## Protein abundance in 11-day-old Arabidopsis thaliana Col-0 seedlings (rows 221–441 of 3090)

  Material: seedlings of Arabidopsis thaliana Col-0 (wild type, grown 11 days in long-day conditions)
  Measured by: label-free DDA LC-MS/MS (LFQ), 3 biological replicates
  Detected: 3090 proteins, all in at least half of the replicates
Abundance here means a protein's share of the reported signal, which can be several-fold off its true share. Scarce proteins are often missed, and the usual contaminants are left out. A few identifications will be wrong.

  GLDP2 – Glycine dehydrogenase (decarboxylating) 2, mitochondrial	0.059%
  GSTF2/GSTF3 – Glutathione S-transferase F2	0.058%
  ACT2/ACT8 – Actin-2	0.058%
  AT3G63160.1 – FUNCTIONS IN: molecular_function unknown	0.058%
  LPD1 – Dihydrolipoyl dehydrogenase 1, mitochondrial	0.058%
  RPL4 – Large ribosomal subunit protein uL4c	0.058%
  MOD1 – Enoyl-[acyl-carrier-protein] reductase [NADH], chloroplastic	0.057%
  RRF – Ribosome-recycling factor, chloroplastic	0.057%
  DHAR1 – Glutathione S-transferase DHAR1, mitochondrial	0.057%
  rps2 – Small ribosomal subunit protein uS2c	0.057%
  rpl14 – Large ribosomal subunit protein uL14c	0.056%
  RPL10 – Large ribosomal subunit protein uL10c	0.056%
  HSP90-7 – Endoplasmin homolog	0.056%
  At5g19510 – Elongation factor 1-beta 2	0.056%
  PIP2-1 – Aquaporin PIP2-1	0.055%
  CHLI1 – Magnesium-chelatase subunit ChlI-1, chloroplastic	0.055%
  rpl2-A – Large ribosomal subunit protein uL2cz/uL2cy	0.055%
  DAP – LL-diaminopimelate aminotransferase, chloroplastic	0.055%
  CYSC1 – Bifunctional L-3-cyanoalanine synthase/cysteine synthase C1, mitochondrial	0.054%
  CAC2 – Biotin carboxylase, chloroplastic	0.054%
  RPL7B – Large ribosomal subunit protein uL30y	0.054%
  At1g71500 – Rieske (2Fe-2S) domain-containing protein	0.053%
  MET1 – Protein MET1, chloroplastic	0.053%
  ADH2 – Alcohol dehydrogenase class-3	0.053%
  CARB – Carbamoyl phosphate synthase arginine-specific large chain, chloroplastic	0.053%
  PAP1 – Probable plastid-lipid-associated protein 1, chloroplastic	0.053%
  OASB – Cysteine synthase, chloroplastic/chromoplastic	0.052%
  METK3 – S-adenosylmethionine synthase 3	0.052%
  At3g47520 – Malate dehydrogenase, chloroplastic	0.052%
  FLA8 – Fasciclin-like arabinogalactan protein 8	0.051%
  PBP1 – PYK10-binding protein 1	0.051%
  RPL13B – Large ribosomal subunit protein eL13z	0.051%
  METK4 – S-adenosylmethionine synthase 4	0.051%
  DTC – Mitochondrial dicarboxylate/tricarboxylate transporter DTC	0.051%
  RPL27 – Large ribosomal subunit protein bL27c	0.05%
  GLT1 – Glutamate synthase 1 [NADH], chloroplastic	0.05%
  PHS2 – Alpha-glucan phosphorylase 2, cytosolic	0.05%
  KAS1 – 3-oxoacyl-[acyl-carrier-protein] synthase I, chloroplastic	0.05%
  CYFBP – Fructose-1,6-bisphosphatase, cytosolic	0.05%
  HEMB1 – Delta-aminolevulinic acid dehydratase 1, chloroplastic	0.05%
  TIC62 – Protein TIC 62, chloroplastic	0.049%
  PSBR – Photosystem II 10 kDa polypeptide, chloroplastic	0.049%
  MTHFR1 – Methylenetetrahydrofolate reductase (NADH) 1	0.048%
  ANN1 – Annexin D1	0.048%
  At5g22880/At3g46030/At1g07790/… – Histone H2B.10	0.048%
  At1g53240 – Malate dehydrogenase 1, mitochondrial	0.048%
  CAC3 – Acetyl-coenzyme A carboxylase carboxyl transferase subunit alpha, chloroplastic	0.048%
  RD21A – Cysteine proteinase RD21A	0.047%
  HSP70-1 – Heat shock 70 kDa protein 1	0.047%
  CRD1 – Magnesium-protoporphyrin IX monomethyl ester [oxidative] cyclase, chloroplastic	0.047%
  At5g02240 – Uncharacterized protein At5g02240	0.046%
  CP33 – RNA-binding protein CP33, chloroplastic	0.046%
  HEME2 – Uroporphyrinogen decarboxylase 2, chloroplastic	0.046%
  DXR – 1-deoxy-D-xylulose 5-phosphate reductoisomerase, chloroplastic	0.046%
  CDSP32 – Thioredoxin-like protein CDSP32, chloroplastic	0.045%
  CHLM – Magnesium protoporphyrin IX methyltransferase, chloroplastic	0.045%
  AT5G19780.1 – tubulin alpha-5	0.045%
  VHA-C – V-type proton ATPase subunit C	0.044%
  RPL21 – Large ribosomal subunit protein bL21c	0.044%
  GER3 – Germin-like protein subfamily 3 member 3	0.044%
  RPL28A – Large ribosomal subunit protein eL28z	0.044%
  ALDH2B4 – Aldehyde dehydrogenase family 2 member B4, mitochondrial	0.043%
  HSP70-3 – Heat shock 70 kDa protein 3	0.043%
  PLDALPHA1 – Phospholipase D alpha 1	0.043%
  RBG7 – Glycine-rich RNA-binding protein 7	0.043%
  At5g24490 – 30S ribosomal protein, putative	0.043%
  ELF5A-2 – Eukaryotic translation initiation factor 5A-2	0.043%
  OSCA3.1 – Hyperosmolality-gated Ca2+ permeable channel 3.1	0.043%
  MFP1 – MAR-binding filament-like protein 1	0.042%
  RIDA – Reactive Intermediate Deaminase A, chloroplastic	0.042%
  RPL21E/RPL21A – Large ribosomal subunit protein eL21x/eL21w	0.042%
  PAP2 – Probable plastid-lipid-associated protein 2, chloroplastic	0.042%
  HOL1 – Thiocyanate methyltransferase 1	0.041%
  PPOX2 – Protoporphyrinogen oxidase 2, chloroplastic/mitochondrial	0.041%
  RPL26A – Large ribosomal subunit protein uL24z	0.041%
  GSH1 – Glutamate--cysteine ligase, chloroplastic	0.041%
  SIR – Assimilatory sulfite reductase (ferredoxin), chloroplastic	0.041%
  RPL24 – Large ribosomal subunit protein uL24c	0.041%
  VTE3 – 2-methyl-6-phytyl-1,4-hydroquinone methyltransferase, chloroplastic	0.04%
  RPL6B/RPL6C – Large ribosomal subunit protein eL6y	0.04%
  RPL14B – Large ribosomal subunit protein eL14y	0.04%
  ACP4 – Acyl carrier protein 4, chloroplastic	0.04%
  MPPbeta – Probable mitochondrial-processing peptidase subunit beta, mitochondrial	0.04%
  RPL13 – Large ribosomal subunit protein uL13c	0.04%
  CYP74A – Allene oxide synthase, chloroplastic	0.039%
  EMB2360 – Glutathione reductase, chloroplastic	0.039%
  ALATS – Alanine--tRNA ligase	0.039%
  rps15 – Small ribosomal subunit protein uS15c	0.039%
  CYP38 – Peptidyl-prolyl cis-trans isomerase CYP38, chloroplastic	0.039%
  CLPP5 – ATP-dependent Clp protease proteolytic subunit 5, chloroplastic	0.039%
  RPL4A – Large ribosomal subunit protein uL4z	0.039%
  RPS3AA – Small ribosomal subunit protein eS1z	0.039%
  AT3G08030 – Protein of unknown function, DUF642	0.039%
  GRF6 – 14-3-3-like protein G-BOX factor 14 lambda	0.039%
  VIPP1 – Membrane-associated protein VIPP1, chloroplastic	0.038%
  atpI – ATP synthase subunit a, chloroplastic	0.038%
  GPX6 – Probable phospholipid hydroperoxide glutathione peroxidase 6, mitochondrial	0.038%
  petD – Cytochrome b6-f complex subunit 4	0.038%
  BXL1 – Beta-D-xylosidase 1	0.038%
  RPL18 – Large ribosomal subunit protein uL18c	0.038%
  RPS2C – Small ribosomal subunit protein uS5x	0.038%
  ASN2 – Asparagine synthetase [glutamine-hydrolyzing] 2	0.037%
  PSAH1/PSAH2 – Photosystem I reaction center subunit VI-1, chloroplastic	0.037%
  PED1 – 3-ketoacyl-CoA thiolase 2, peroxisomal	0.037%
  PHS1 – Alpha-glucan phosphorylase 1	0.037%
  At1g56190 – Phosphoglycerate kinase 2, chloroplastic	0.036%
  PDH-E1 ALPHA – Pyruvate dehydrogenase E1 component subunit alpha-3, chloroplastic	0.036%
  RPS20 – Small ribosomal subunit protein bS20c	0.036%
  At4g10320 – Isoleucine--tRNA ligase, cytoplasmic	0.036%
  At4g10300 – RmlC-like cupins superfamily protein	0.036%
  RPL31 – Large ribosomal subunit protein bL31c	0.036%
  CHLD – Magnesium-chelatase subunit ChlD, chloroplastic	0.036%
  PURA – Adenylosuccinate synthetase, chloroplastic	0.036%
  PAP3 – Probable plastid-lipid-associated protein 3, chloroplastic	0.036%
  PDH2 – Pyruvate dehydrogenase E1 component subunit beta-1, mitochondrial	0.035%
  At1g57720 – Probable elongation factor 1-gamma 2	0.035%
  APX3 – L-ascorbate peroxidase 3	0.035%
  TOC159 – Translocase of chloroplast 159, chloroplastic	0.035%
  At5g02160 – unknown protein	0.035%
  PGRL1A – PGR5-like protein 1A, chloroplastic	0.035%
  VDAC1 – Mitochondrial outer membrane protein porin 1	0.035%
  AKR2A – Ankyrin repeat domain-containing protein 2A	0.035%
  GSTF10 – Glutathione S-transferase F10	0.034%
  TS1 – Threonine synthase 1, chloroplastic	0.034%
  EBP1 – ERBB-3 BINDING PROTEIN 1	0.034%
  STR9 – Rhodanese-like domain-containing protein 9, chloroplastic	0.034%
  At1g67280 – Probable lactoylglutathione lyase, chloroplastic	0.033%
  At1g09620 – Leucine--tRNA ligase, cytoplasmic	0.033%
  TRXM2 – Thioredoxin M2, chloroplastic	0.033%
  XYLA – Xylose isomerase	0.033%
  OEP161 – Outer envelope pore protein 16-1, chloroplastic	0.033%
  FTSH5 – ATP-dependent zinc metalloprotease FTSH 5, chloroplastic	0.033%
  ndhH – NAD(P)H-quinone oxidoreductase subunit H, chloroplastic	0.033%
  At3g02730 – Thioredoxin F1, chloroplastic	0.033%
  TL17 – Thylakoid lumenal 17.4 kDa protein, chloroplastic	0.033%
  FFC – Signal recognition particle subunit SRP54, chloroplastic	0.033%
  TIC55 – Protein TIC 55, chloroplastic	0.033%
  AT5G17170.1 – rubredoxin family protein	0.033%
  SVR3 – Putative elongation factor TypA-like SVR3, chloroplastic	0.032%
  At1g04420 – NAD(P)-linked oxidoreductase superfamily protein	0.032%
  CYP18-4 – Peptidyl-prolyl cis-trans isomerase CYP18-4	0.032%
  RPL6A – Large ribosomal subunit protein eL6z	0.032%
  NIT1 – Nitrilase 1	0.032%
  VDAC3 – Mitochondrial outer membrane protein porin 3	0.032%
  PER12 – Peroxidase 12	0.032%
  rps12-A – Small ribosomal subunit protein uS12cz/uS12cy	0.031%
  SDH – Sorbitol dehydrogenase	0.031%
  RPS9 – Small ribosomal subunit protein uS9c	0.031%
  RPS11A – Small ribosomal subunit protein uS17z	0.031%
  At1g70730 – Probable phosphoglucomutase, cytoplasmic 2	0.031%
  GWD1 – Alpha-glucan water dikinase 1, chloroplastic	0.031%
  PDIL1-1 – Protein disulfide isomerase-like 1-1	0.031%
  At1g33590 – Leucine-rich repeat (LRR) family protein	0.031%
  CPN10 – 10 kDa chaperonin, mitochondrial	0.031%
  CLPP4 – ATP-dependent Clp protease proteolytic subunit 4, chloroplastic	0.031%
  PGM1 – 2,3-bisphosphoglycerate-independent phosphoglycerate mutase 1	0.031%
  PATL2 – Patellin-2	0.031%
  rps18 – Small ribosomal subunit protein bS18c	0.031%
  OASA1 – Cysteine synthase 1	0.031%
  At4g24830 – Argininosuccinate synthase, chloroplastic	0.031%
  GLYR1 – Glyoxylate/succinic semialdehyde reductase 1	0.031%
  TPP2 – Tripeptidyl-peptidase 2	0.031%
  GAPC2 – Glyceraldehyde-3-phosphate dehydrogenase GAPC2, cytosolic	0.031%
  RPS17 – Small ribosomal subunit protein uS17c	0.03%
  ASP1 – Aspartate aminotransferase, mitochondrial	0.03%
  NUCL1 – Nucleolin 1	0.03%
  SECA1 – Protein translocase subunit SECA1, chloroplastic	0.03%
  AT1G12230 – Aldolase superfamily protein	0.03%
  RPL4D – Large ribosomal subunit protein uL4y	0.03%
  RPL17 – Large ribosomal subunit protein bL17c	0.03%
  GRF2 – 14-3-3-like protein GF14 omega	0.03%
  CP12-1 – Calvin cycle protein CP12-1, chloroplastic	0.03%
  CCH – Copper transport protein CCH	0.03%
  PIP1-2 – Aquaporin PIP1-2	0.03%
  At2g21870 – Probable ATP synthase 24 kDa subunit, mitochondrial	0.03%
  DIT1 – Dicarboxylate transporter 1, chloroplastic	0.03%
  DHAD – Dihydroxy-acid dehydratase, chloroplastic	0.03%
  PORC – Protochlorophyllide reductase C, chloroplastic	0.03%
  At1g09640 – Probable elongation factor 1-gamma 1	0.03%
  AHA1 – ATPase 1, plasma membrane-type	0.029%
  CPN60 – Chaperonin CPN60, mitochondrial	0.029%
  FBA6 – Fructose-bisphosphate aldolase 6, cytosolic	0.029%
  DIM – Delta(24)-sterol reductase	0.029%
  CAD9 – Probable cinnamyl alcohol dehydrogenase 9	0.029%
  ACO1 – Aconitate hydratase 1	0.029%
  PGI1 – Glucose-6-phosphate isomerase 1, chloroplastic	0.029%
  AT5G19820.1 – ARM repeat superfamily protein	0.029%
  At1g14810 – semialdehyde dehydrogenase family protein	0.029%
  CP12-2 – Calvin cycle protein CP12-2, chloroplastic	0.029%
  AED3 – Aspartyl protease AED3	0.029%
  YchF1 – Obg-like ATPase 1	0.029%
  PPL1 – PsbP-like protein 1, chloroplastic	0.029%
  DPE2 – 4-alpha-glucanotransferase DPE2	0.029%
  RPL18AB – Large ribosomal subunit protein eL20y	0.029%
  P23-1 – Co-chaperone protein p23-1	0.029%
  AT5G11200 – DEAD/DEAH box RNA helicase family protein	0.028%
  GRF9 – 14-3-3-like protein GF14 mu	0.028%
  At1g68590 – Small ribosomal subunit protein cS23z	0.028%
  At2g20420 – Succinate--CoA ligase [ADP-forming] subunit beta, mitochondrial	0.028%
  At4g01870 – tolB protein-related	0.028%
  GLX1 – Lactoylglutathione lyase GLX1	0.028%
  MSD1 – Superoxide dismutase [Mn] 1, mitochondrial	0.028%
  DJ1A – Protein DJ-1 homolog A	0.028%
  RPL37AC/RPL37AB – Large ribosomal subunit protein eL43y	0.028%
  FBA3 – Fructose-bisphosphate aldolase 3, chloroplastic	0.028%
  rpl16 – Large ribosomal subunit protein uL16c	0.028%
  At5g14910 – Heavy metal transport/detoxification superfamily protein	0.028%
  At1g09310 – Protein of unknown function, DUF538	0.028%
  rpl22 – Large ribosomal subunit protein uL22c	0.027%
  At3g52300 – ATP synthase subunit d, mitochondrial	0.027%
  APXT – L-ascorbate peroxidase T, chloroplastic	0.027%
  AT5G62700.1 – tubulin beta chain 3	0.027%
  GLL23 – Inactive GDSL esterase/lipase-like protein 23	0.027%
  PNSB1 – Photosynthetic NDH subunit of subcomplex B 1, chloroplastic	0.027%
  RPS6B – Small ribosomal subunit protein eS6y	0.027%
  NTRC – NADPH-dependent thioredoxin reductase 3	0.027%
  GGAT2 – Glutamate--glyoxylate aminotransferase 2	0.027%
  At3g08740 – elongation factor P (EF-P) family protein	0.027%
  EMB86 – Alanine--tRNA ligase, chloroplastic/mitochondrial	0.027%
  CP29A – 29 kDa ribonucleoprotein, chloroplastic	0.027%
  At4g34450 – Coatomer subunit gamma	0.027%